SM 32:0;O3

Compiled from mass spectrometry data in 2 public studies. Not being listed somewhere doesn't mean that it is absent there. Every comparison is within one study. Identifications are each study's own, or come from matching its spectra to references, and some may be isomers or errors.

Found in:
* aortic valve (Homo sapiens): 1 study
* ear skin (Mus musculus): 1 study

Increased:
* tricuspid aortic valve tissue from female patients with fibro-calcific aortic valve disease; fibrotic vs mildly diseased section: 7.3x (n=6)
* tricuspid aortic valve tissue from female patients with fibro-calcific aortic valve disease; calcific vs mildly diseased section: 8.4x (n=6)
* tricuspid aortic valve tissue from male patients with fibro-calcific aortic valve disease; calcific vs mildly diseased section: 2.1x (n=8)
* bicuspid aortic valve tissue from male patients with fibro-calcific aortic valve disease; calcific vs mildly diseased section: 3x (n=4)